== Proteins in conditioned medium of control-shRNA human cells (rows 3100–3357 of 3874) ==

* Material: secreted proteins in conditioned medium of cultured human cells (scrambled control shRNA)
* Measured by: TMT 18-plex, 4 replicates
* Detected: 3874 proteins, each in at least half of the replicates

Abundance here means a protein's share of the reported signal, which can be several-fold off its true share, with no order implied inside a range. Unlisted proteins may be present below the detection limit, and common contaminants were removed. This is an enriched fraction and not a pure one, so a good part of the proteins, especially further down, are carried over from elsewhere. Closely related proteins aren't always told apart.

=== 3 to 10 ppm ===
Acetoacetyl-CoA synthetase (AACS) [Q86V21]: usual location: cytoplasm and cytosol; Alpha- and gamma-adaptin-binding protein p34 (AAGAB) [Q6PD74]: usual location: cytoplasm and cytosol; AP2-associated protein kinase 1 (AAK1) [Q2M2I8]: usual location: cell membrane and membrane; Multidrug resistance-associated protein 1 (ABCC1) [P33527]: usual location: cell membrane and basolateral cell membrane; Adhesion G-protein coupled receptor G1 (ADGRG1) [Q9Y653]: usual location: cell membrane and secreted; RAC-beta serine/threonine-protein kinase (AKT2) [P31751]: usual location: cytoplasm and nucleus; Armadillo-like helical domain-containing protein 3 (ARMH3) [Q5T2E6]: usual location: Golgi and cytoplasm; Arpin (ARPIN) [Q7Z6K5]: usual location: cell projection and lamellipodium; Tether containing UBX domain for GLUT4 (ASPSCR1) [Q9BZE9]: usual location: endomembrane system and endoplasmic reticulum; Potassium-transporting ATPase alpha chain 1 (ATP4A) [P20648]: usual location: apical cell membrane; BRISC and BRCA1-A complex member 1 (BABAM1) [Q9NWV8]: usual location: cytoplasm and nucleus; BRO1 domain-containing protein BROX (BROX) [Q5VW32]: usual location: nucleus; Coiled-coil domain-containing protein 9B (CCDC9B) [Q6ZUT6]; Cell division cycle protein 23 homolog (CDC23) [Q9UJX2]; CDKN2A-interacting protein (CDKN2AIP) [Q9NXV6]: usual location: nucleus and nucleoplasm; CDKN2AIP N-terminal-like protein (CDKN2AIPNL) [Q96HQ2]; Craniofacial development protein 1 (CFDP1) [Q9UEE9]: usual location: chromosome and centromere; MICOS complex subunit MIC19 (CHCHD3) [Q9NX63]: usual location: mitochondrion and cytoplasm; Protein cholesin (CHLSN) [Q9BRJ6]: usual location: secreted.
Conserved oligomeric Golgi complex subunit 4 (COG4) [Q9H9E3]: usual location: cytoplasm and cytosol; Catechol O-methyltransferase (COMT) [P21964]: usual location: cytoplasm and cell membrane; Homeobox protein cut-like 1 (CUX1) [P39880]: usual location: nucleus; Death-associated protein kinase 3 (DAPK3) [O43293]: usual location: nucleus and pml body; Lariat debranching enzyme (DBR1) [Q9UK59]: usual location: nucleus; Desmocollin-2 (DSC2) [Q02487]: usual location: cell membrane and cell junction; Eukaryotic translation initiation factor 4E type 2 (EIF4E2) [O60573]: usual location: cytoplasm and p-body; Elongator complex protein 6 (ELP6) [Q0PNE2]: usual location: cytoplasm and nucleus; Glucose-induced degradation protein 8 homolog (GID8) [Q9NWU2]: usual location: cytoplasm and nucleus; Glycoprotein integral membrane protein 1 (GINM1) [Q9NU53]: usual location: membrane; Guanine nucleotide-binding protein G(q) subunit alpha (GNAQ) [P50148]: usual location: cell membrane and Golgi; Glypican-6 (GPC6) [Q9Y625]: usual location: cell membrane and secreted; General transcription factor II-I (GTF2I) [P78347]: usual location: cytoplasm and nucleus; Huntingtin-interacting protein 1 (HIP1) [O00291]: usual location: cytoplasm and nucleus; Serine protease HTRA3 (HTRA3) [P83110]: usual location: secreted; MICOS complex subunit MIC60 (IMMT) [Q16891]: usual location: mitochondrion; Sickle tail protein homolog (KIAA1217) [Q5T5P2]: usual location: cytoplasm and cytoskeleton; Kinesin-like protein KIF1B (KIF1B) [O60333]: usual location: cytoplasm and cytoskeleton; Protein LRATD2 (LRATD2) [Q96KN1].
Leucine-rich repeat-containing protein 57 (LRRC57) [Q8N9N7]: usual location: membrane; Myoglobin (MB) [P02144]: usual location: cytoplasm and sarcoplasm; Nucleotidyltransferase MB21D2 (MB21D2) [Q8IYB1]; eEF1A lysine and N-terminal methyltransferase (METTL13) [Q8N6R0]: usual location: cytoplasm and nucleus; Protein MON2 homolog (MON2) [Q7Z3U7]: usual location: early endosome membrane; Methionine synthase (MTR) [Q99707]: usual location: cytoplasm; N-alpha-acetyltransferase 16, NatA auxiliary subunit (NAA16) [Q6N069]; Negative elongation factor A (NELFA) [Q9H3P2]: usual location: nucleus; Ribosome quality control complex subunit NEMF (NEMF) [O60524]: usual location: cytoplasm and cytosol; Nuclear pore complex protein Nup133 (NUP133) [Q8WUM0]: usual location: nucleus and nuclear pore complex; ADP-ribose glycohydrolase OARD1 (OARD1) [Q9Y530]: usual location: nucleus and nucleoplasm; Esterase OVCA2 (OVCA2) [Q8WZ82]; 3-oxoacyl-[acyl-carrier-protein] synthase, mitochondrial (OXSM) [Q9NWU1]: usual location: mitochondrion; Plexin-A2 (PLXNA2) [O75051]: usual location: cell membrane; DNA-directed RNA polymerase I subunit RPA49 (POLR1E) [Q9GZS1]: usual location: nucleus and nucleolus; Periphilin-1 (PPHLN1) [Q8NEY8]: usual location: nucleus and cytoplasm; Serine/threonine-protein phosphatase 1 regulatory subunit 10 (PPP1R10) [Q96QC0]: usual location: nucleus and chromosome; Protein PRRC2A (PRRC2A) [P48634]: usual location: cytoplasm and nucleus; Tyrosine-protein phosphatase non-receptor type 14 (PTPN14) [Q15678]: usual location: cytoplasm and cytoskeleton.
RNA-binding protein 5 (RBM5) [P52756]: usual location: nucleus; Protein S100-P (S100P) [P25815]: usual location: nucleus and cytoplasm; Sterile alpha motif domain-containing protein 9 (SAMD9) [Q5K651]: usual location: cytoplasm; Stromal cell-derived factor 2 (SDF2) [Q99470]: usual location: secreted; Sharpin (SHARPIN) [Q9H0F6]: usual location: cytoplasm and cytosol; SLAIN motif-containing protein 2 (SLAIN2) [Q9P270]: usual location: cytoplasm and cytoskeleton; Anion exchange protein 2 (SLC4A2) [P04920]: usual location: apical cell membrane and basolateral cell membrane; SWI/SNF-related matrix-associated actin-dependent regulator of chromatin subfamily B member 1 (SMARCB1) [Q12824]: usual location: nucleus; Spartin (SPART) [Q8N0X7]: usual location: cytoplasm and midbody; START domain-containing protein 10 (STARD10) [Q9Y365]: usual location: cell projection and cilium; TBC1 domain family member 22B (TBC1D22B) [Q9NU19]; tRNA (guanine(6)-N(2))-methyltransferase THUMP3 (THUMPD3) [Q9BV44]: usual location: cytoplasm; Tumor necrosis factor alpha-induced protein 2 (TNFAIP2) [Q03169]; Torsin-1A-interacting protein 1 (TOR1AIP1) [Q5JTV8]: usual location: nucleus; Trafficking protein particle complex subunit 3 (TRAPPC3) [O43617]: usual location: Golgi and endoplasmic reticulum; E3 ubiquitin-protein ligase UHRF1 (UHRF1) [Q96T88]: usual location: nucleus; Protein UXT (UXT) [Q9UBK9]: usual location: cytoplasm and nucleus; WASH complex subunit 2A (WASHC2A) [Q641Q2]: usual location: early endosome membrane and cell membrane; WD repeat and FYVE domain-containing protein 1 (WDFY1) [Q8IWB7]: usual location: early endosome.
WD repeat-containing protein 62 (WDR62) [O43379]: usual location: nucleus and cytoplasm.

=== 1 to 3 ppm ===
BRISC complex subunit Abraxas 2 (ABRAXAS2) [Q15018]: usual location: cytoplasm and nucleus; Acylphosphatase-1 (ACYP1) [P07311]; Actin filament-associated protein 1 (AFAP1) [Q8N556]: usual location: cytoplasm and cytoskeleton; AF4/FMR2 family member 4 (AFF4) [Q9UHB7]: usual location: nucleus and chromosome; Annexin A7 (ANXA7) [P20073]; DNA dC->dU-editing enzyme APOBEC-3C (APOBEC3C) [Q9NRW3]: usual location: nucleus and cytoplasm; RNA helicase aquarius (AQR) [O60306]: usual location: nucleus and nucleoplasm; ADP-ribosylation factor-like protein 2 (ARL2) [P36404]: usual location: mitochondrion and cytoplasm; ADP-ribosylation factor-like protein 2-binding protein (ARL2BP) [Q9Y2Y0]: usual location: cytoplasm and mitochondrion.
Ubiquitin-like modifier-activating enzyme ATG7 (ATG7) [O95352]: usual location: cytoplasm and preautophagosomal structure; V-type proton ATPase subunit S1 (ATP6AP1) [Q15904]: usual location: endoplasmic reticulum and cytoplasmic vesicle; Breast cancer anti-estrogen resistance protein 3 (BCAR3) [O75815]: usual location: cytoplasm and cell junction; Bisphosphoglycerate mutase (BPGM) [P07738]; BRCA1-associated protein (BRAP) [Q7Z569]: usual location: cytoplasm; Bromodomain-containing protein 3 (BRD3) [Q15059]: usual location: nucleus and chromosome; Bromodomain-containing protein 4 (BRD4) [O60885]: usual location: nucleus and chromosome; Mitotic checkpoint serine/threonine-protein kinase BUB1 (BUB1) [O43683]: usual location: nucleus and chromosome; Complement C1q tumor necrosis factor-related protein 3 (C1QTNF3) [Q9BXJ4]: usual location: secreted.
UPF0538 protein C2orf76 (C2orf76) [Q3KRA6]; Probable cysteine--tRNA ligase, mitochondrial (CARS2) [Q9HA77]: usual location: mitochondrion; E3 ubiquitin-protein ligase CBL (CBL) [P22681]: usual location: cytoplasm and cell membrane; Coiled-coil domain-containing protein 186 (CCDC186) [Q7Z3E2]; Protein Daple (CCDC88C) [Q9P219]: usual location: cytoplasm and cell junction; Coiled-coil domain-containing protein 93 (CCDC93) [Q567U6]: usual location: early endosome; Cell division cycle protein 16 homolog (CDC16) [Q13042]: usual location: cytoplasm and cytoskeleton; Cell division cycle protein 27 homolog (CDC27) [P30260]: usual location: nucleus and cytoplasm; Centrosomal protein of 135 kDa (CEP135) [Q66GS9]: usual location: cytoplasm and cytoskeleton.
Cyclic GMP-AMP synthase (CGAS) [Q8N884]: usual location: nucleus and chromosome; Mitochondrial intermembrane space import and assembly protein 40 (CHCHD4) [Q8N4Q1]: usual location: mitochondrion; Protein canopy homolog 3 (CNPY3) [Q9BT09]: usual location: endoplasmic reticulum; Contactin-1 (CNTN1) [Q12860]: usual location: cell membrane; Conserved oligomeric Golgi complex subunit 2 (COG2) [Q14746]: usual location: Golgi; Conserved oligomeric Golgi complex subunit 3 (COG3) [Q96JB2]: usual location: Golgi; Beta/gamma crystallin domain-containing protein 1 (CRYBG1) [Q9Y4K1]; Casein kinase I isoform gamma-3 (CSNK1G3) [Q9Y6M4]: usual location: cytoplasm; DCN1-like protein 4 (DCUN1D4) [Q92564]: usual location: nucleus.
L-xylulose reductase (DCXR) [Q7Z4W1]: usual location: membrane; ATP-dependent RNA helicase DDX55 (DDX55) [Q8NHQ9]: usual location: nucleus and nucleoplasm; Dynein axonemal assembly factor 5 (DNAAF5) [Q86Y56]: usual location: cytoplasm and dynein axonemal particle; DnaJ homolog subfamily C member 3 (DNAJC3) [Q13217]: usual location: endoplasmic reticulum; Deoxyhypusine hydroxylase (DOHH) [Q9BU89]; Protein DPCD (DPCD) [Q9BVM2]; Zinc finger protein ubi-d4 (DPF2) [Q92785]: usual location: nucleus and cytoplasm; Dihydropyrimidine dehydrogenase [NADP(+)] (DPYD) [Q12882]: usual location: cytoplasm; Decapping and exoribonuclease protein (DXO) [O77932]: usual location: nucleus.
Translation initiation factor eIF2B subunit epsilon (EIF2B5) [Q13144]: usual location: cytoplasm and cytosol; Elongator complex protein 2 (ELP2) [Q6IA86]: usual location: cytoplasm and nucleus; Erbin (ERBIN) [Q96RT1]: usual location: cell junction and hemidesmosome; General transcription and DNA repair factor IIH helicase subunit XPD (ERCC2) [P18074]: usual location: nucleus and cytoplasm; Exosome complex component 10 (EXOSC10) [Q01780]: usual location: cytoplasm and nucleus; Adrenodoxin, mitochondrial (FDX1) [P10109]: usual location: mitochondrion; Formin-like protein 1 (FMNL1) [O95466]: usual location: cytoplasm and cell membrane; FYVE and coiled-coil domain-containing protein 1 (FYCO1) [Q9BQS8]: usual location: cytoplasmic vesicle and autophagosome; N-acetylgalactosamine kinase (GALK2) [Q01415].
Galactose-1-phosphate uridylyltransferase (GALT) [P07902]; ADP-ribosylation factor-binding protein GGA3 (GGA3) [Q9NZ52]: usual location: Golgi and endosome membrane; Gamma-glutamylaminecyclotransferase (GGACT) [Q9BVM4]; Glycosyltransferase 8 domain-containing protein 1 (GLT8D1) [Q68CQ7]: usual location: membrane; Golgi phosphoprotein 3-like (GOLPH3L) [Q9H4A5]: usual location: Golgi; Golgi reassembly-stacking protein 2 (GORASP2) [Q9H8Y8]: usual location: Golgi and endoplasmic reticulum; GPALPP motifs-containing protein 1 (GPALPP1) [Q8IXQ4]; GRIP1-associated protein 1 (GRIPAP1) [Q4V328]: usual location: early endosome membrane and recycling endosome membrane; G-rich sequence factor 1 (GRSF1) [Q12849]: usual location: mitochondrion and cytoplasm.
Transcription initiation factor IIA subunit 2 (GTF2A2) [P52657]: usual location: nucleus; General transcription factor IIF subunit 1 (GTF2F1) [P35269]: usual location: nucleus; General transcription factor IIH subunit 1 (GTF2H1) [P32780]: usual location: nucleus; Intracellular hyaluronan-binding protein 4 (HABP4) [Q5JVS0]: usual location: nucleus and cytoplasm; Host cell factor 2 (HCFC2) [Q9Y5Z7]: usual location: cytoplasm and nucleus; 5'-deoxynucleotidase HDDC2 (HDDC2) [Q7Z4H3]; HCLS1-binding protein 3 (HS1BP3) [Q53T59]; Heparan sulfate glucosamine 3-O-sulfotransferase 3B1 (HS3ST3B1) [Q9Y662]: usual location: Golgi; Heat shock 70 kDa protein 14 (HSPA14) [Q0VDF9]: usual location: cytoplasm and cytosol.
Insulin-like growth factor 2 mRNA-binding protein 2 (IGF2BP2) [Q9Y6M1]: usual location: nucleus and cytoplasm; Interleukin-6 (IL6) [P05231]: usual location: secreted; Inhibin beta B chain (INHBB) [P09529]: usual location: secreted; Iron-sulfur cluster assembly enzyme ISCU (ISCU) [Q9H1K1]: usual location: mitochondrion and cytoplasm; Integrin alpha-V (ITGAV) [P06756]: usual location: cell membrane and cell junction; Katanin p60 ATPase-containing subunit A-like 1 (KATNAL1) [Q9BW62]: usual location: cytoplasm and cytoskeleton; Kinesin-like protein KIF13B (KIF13B) [Q9NQT8]: usual location: cytoplasm and cytoskeleton; DNA/RNA-binding protein KIN17 (KIN) [O60870]: usual location: nucleus and cytoplasm; Kelch domain-containing protein 3 (KLHDC3) [Q9BQ90]: usual location: cytoplasm.
Phosphatidylcholine-sterol acyltransferase (LCAT) [P04180]: usual location: secreted; Lysyl oxidase homolog 3 (LOXL3) [P58215]: usual location: secreted and extracellular space; E3 ubiquitin-protein ligase LRSAM1 (LRSAM1) [Q6UWE0]: usual location: cytoplasm; Lipolysis-stimulated lipoprotein receptor (LSR) [Q86X29]: usual location: cell membrane and cell junction; Tyrosine-protein kinase Lyn (LYN) [P07948]: usual location: cell membrane and nucleus; Dual specificity mitogen-activated protein kinase kinase 3 (MAP2K3) [P46734]; Mediator of RNA polymerase II transcription subunit 18 (MED18) [Q9BUE0]: usual location: nucleus; 7SK snRNA methylphosphate capping enzyme (MEPCE) [Q7L2J0]: usual location: nucleus; MIF4G domain-containing protein (MIF4GD) [A9UHW6]: usual location: cytoplasm and nucleus.
Misshapen-like kinase 1 (MINK1) [Q8N4C8]: usual location: cytoplasm and postsynaptic density; Large ribosomal subunit protein uL1m (MRPL1) [Q9BYD6]: usual location: mitochondrion; Myotubularin-related protein 9 (MTMR9) [Q96QG7]: usual location: cytoplasm and cell projection; Nuclear cap-binding protein subunit 2 (NCBP2) [P52298]: usual location: nucleus and cytoplasm; Protein NDRG1 (NDRG1) [Q92597]: usual location: cytoplasm and cytosol; Nectin-3 (NECTIN3) [Q9NQS3]: usual location: cell membrane and postsynaptic cell membrane; Nitric oxide synthase-interacting protein (NOSIP) [Q9Y314]: usual location: cytoplasm and nucleus; Protein FAN (NSMAF) [Q92636]; NEDD8 ultimate buster 1 (NUB1) [Q9Y5A7]: usual location: nucleus.
NAD-capped RNA hydrolase NUDT12 (NUDT12) [Q9BQG2]: usual location: cytoplasm and peroxisome; Uridine diphosphate glucose pyrophosphatase NUDT14 (NUDT14) [O95848]: usual location: cytoplasm; Nuclear pore complex protein Nup153 (NUP153) [P49790]: usual location: nucleus and nuclear pore complex; Nuclear pore complex protein Nup205 (NUP205) [Q92621]: usual location: nucleus and nuclear pore complex; Nuclear pore complex protein Nup88 (NUP88) [Q99567]: usual location: nucleus and nuclear pore complex; Nuclear pore complex protein Nup98-Nup96 (NUP98) [P52948]: usual location: nucleus and nuclear pore complex; Oxidation resistance protein 1 (OXR1) [Q8N573]: usual location: mitochondrion; Prolyl 4-hydroxylase subunit alpha-2 (P4HA2) [O15460]: usual location: endoplasmic reticulum; Protein mono-ADP-ribosyltransferase PARP4 (PARP4) [Q9UKK3]: usual location: cytoplasm and nucleus.
Phosphoenolpyruvate carboxykinase [GTP], mitochondrial (PCK2) [Q16822]: usual location: mitochondrion; Proprotein convertase subtilisin/kexin type 5 (PCSK5) [Q92824]: usual location: secreted and endomembrane system; Phosphorylase b kinase regulatory subunit alpha, liver isoform (PHKA2) [P46019]: usual location: cell membrane; Plakophilin-2 (PKP2) [Q99959]: usual location: nucleus and cell junction; Plexin-A3 (PLXNA3) [P51805]: usual location: cell membrane; Mitochondrial-processing peptidase subunit alpha (PMPCA) [Q10713]: usual location: mitochondrion; Protein O-glucosyltransferase 2 (POGLUT2) [Q6UW63]: usual location: endoplasmic reticulum; DNA polymerase alpha subunit B (POLA2) [Q14181]: usual location: nucleus; Polymerase delta-interacting protein 2 (POLDIP2) [Q9Y2S7]: usual location: mitochondrion and nucleus.
DNA polymerase epsilon subunit 3 (POLE3) [Q9NRF9]: usual location: nucleus; DNA-directed RNA polymerase I subunit RPA34 (POLR1G) [O15446]: usual location: nucleus and nucleolus; DNA-directed RNA polymerase III subunit RPC3 (POLR3C) [Q9BUI4]: usual location: nucleus; Proteasome maturation protein (POMP) [Q9Y244]: usual location: cytoplasm and cytosol; Liprin-alpha-1 (PPFIA1) [Q13136]: usual location: cytoplasm and cell cortex; Liprin-beta-1 (PPFIBP1) [Q86W92]: usual location: cytoplasm and cell cortex; Protein phosphatase 1 regulatory subunit 14B (PPP1R14B) [Q96C90]: usual location: cytoplasm; Serine/threonine-protein phosphatase 6 regulatory subunit 1 (PPP6R1) [Q9UPN7]: usual location: cytoplasm; Protein kinase C delta type (PRKCD) [Q05655]: usual location: cytoplasm and perinuclear region.
Protein arginine N-methyltransferase 3 (PRMT3) [O60678]: usual location: cytoplasm and cytosol; Pre-mRNA-splicing factor 38B (PRPF38B) [Q5VTL8]: usual location: nucleus; Protogenin (PRTG) [Q2VWP7]: usual location: membrane; Prostamide/prostaglandin F synthase (PRXL2B) [Q8TBF2]: usual location: cytoplasm and cytosol; Pumilio homolog 1 (PUM1) [Q14671]: usual location: cytoplasm and p-body; Ras-related protein Rab-32 (RAB32) [Q13637]: usual location: mitochondrion and cytoplasmic vesicle; Prenylated Rab acceptor protein 1 (RABAC1) [Q9UI14]: usual location: cell membrane and cytoplasm; Rac GTPase-activating protein 1 (RACGAP1) [Q9H0H5]: usual location: nucleus and cytoplasm; Retinoic acid receptor responder protein 2 (RARRES2) [Q99969]: usual location: secreted.
Reversion-inducing cysteine-rich protein with Kazal motifs (RECK) [O95980]: usual location: cell membrane; RNA exonuclease 4 (REXO4) [Q9GZR2]: usual location: nucleus and nucleolus; Rho family-interacting cell polarization regulator 1 (RIPOR1) [Q6ZS17]: usual location: cytoplasm and Golgi; Ribonuclease H2 subunit A (RNASEH2A) [O75792]: usual location: nucleus; Splicing factor, arginine/serine-rich 19 (SCAF1) [Q9H7N4]: usual location: nucleus; N-terminal kinase-like protein (SCYL1) [Q96KG9]: usual location: cytoplasm and cytoskeleton; Protein transport protein Sec16A (SEC16A) [O15027]: usual location: endoplasmic reticulum and Golgi; Alpha-1-antichymotrypsin (SERPINA3) [P01011]: usual location: secreted; Splicing factor, suppressor of white-apricot homolog (SFSWAP) [Q12872]: usual location: nucleus.
SHC SH2 domain-binding protein 1 (SHCBP1) [Q8NEM2]: usual location: midbody and cytoplasm; Shootin-1 (SHTN1) [A0MZ66]: usual location: perikaryon and cell projection; SRA stem-loop-interacting RNA-binding protein, mitochondrial (SLIRP) [Q9GZT3]: usual location: mitochondrion and nucleus; Sarcolemmal membrane-associated protein (SLMAP) [Q14BN4]: usual location: cell membrane and sarcolemma; SWI/SNF-related matrix-associated actin-dependent regulator of chromatin subfamily D member 2 (SMARCD2) [Q92925]: usual location: nucleus; Sperm protein associated with the nucleus on the X chromosome B1 (SPANXB1) [Q9NS25]: usual location: cytoplasm and nucleus; Sperm protein associated with the nucleus on the X chromosome D (SPANXD) [Q9BXN6]: usual location: cytoplasm and nucleus; Sequestosome-1 (SQSTM1) [Q13501]: usual location: cytoplasmic vesicle and autophagosome; Serum response factor-binding protein 1 (SRFBP1) [Q8NEF9]: usual location: cytoplasm and perinuclear region.
Serine/threonine-protein kinase 3 (STK3) [Q13188]: usual location: cytoplasm and nucleus; Serine/threonine-protein kinase 38-like (STK38L) [Q9Y2H1]: usual location: cytoplasm and cytoskeleton; Serine/threonine-protein kinase 4 (STK4) [Q13043]: usual location: cytoplasm and nucleus; Striatin-4 (STRN4) [Q9NRL3]: usual location: cytoplasm; SURP and G-patch domain-containing protein 1 (SUGP1) [Q8IWZ8]: usual location: nucleus; ATP-dependent RNA helicase SUPV3L1, mitochondrial (SUPV3L1) [Q8IYB8]: usual location: nucleus and mitochondrion; TGF-beta-activated kinase 1 and MAP3K7-binding protein 1 (TAB1) [Q15750]: usual location: cytoplasm and cytosol; Serine/threonine-protein kinase TBK1 (TBK1) [Q9UHD2]: usual location: cytoplasm; Nucleolysin TIAR (TIAL1) [Q01085]: usual location: nucleus and cytoplasm.
Transmembrane and coiled-coil domain-containing protein 6 (TMCO6) [Q96DC7]: usual location: membrane; Transmembrane emp24 domain-containing protein 7 (TMED7) [Q9Y3B3]: usual location: endoplasmic reticulum and Golgi; Transmembrane protein 106B (TMEM106B) [Q9NUM4]: usual location: late endosome membrane and lysosome; TATA element modulatory factor (TMF1) [P82094]: usual location: cytoplasm and nucleus; Tenascin-X (TNXB) [P22105]: usual location: secreted and extracellular space; Thyroid receptor-interacting protein 6 (TRIP6) [Q15654]: usual location: cytoplasm and cytoskeleton; Tetratricopeptide repeat protein 5 (TTC5) [Q8N0Z6]: usual location: nucleus and cytoplasm; Ubiquitin-conjugating enzyme E2 J1 (UBE2J1) [Q9Y385]: usual location: endoplasmic reticulum; Unconventional prefoldin RPB5 interactor 1 (URI1) [O94763]: usual location: nucleus and cytoplasm.
Vacuolar protein sorting-associated protein 11 homolog (VPS11) [Q9H270]: usual location: endosome and late endosome membrane; WASH complex subunit 2C (WASHC2C) [Q9Y4E1]: usual location: early endosome membrane and cell membrane; WD repeat-containing protein 13 (WDR13) [Q9H1Z4]: usual location: nucleus; WD repeat-containing protein 3 (WDR3) [Q9UNX4]: usual location: nucleus and nucleolus; E3 ubiquitin-protein ligase XIAP (XIAP) [P98170]: usual location: cytoplasm and nucleus; YTH domain-containing protein 1 (YTHDC1) [Q96MU7]: usual location: nucleus; Zinc finger CCCH domain-containing protein 7A (ZC3H7A) [Q8IWR0]: usual location: nucleus; AN1-type zinc finger protein 3 (ZFAND3) [Q9H8U3]; AN1-type zinc finger protein 6 (ZFAND6) [Q6FIF0]: usual location: cytoplasm.
E3 ubiquitin-protein ligase ZNF598 (ZNF598) [Q86UK7]: usual location: cytoplasm and cytosol.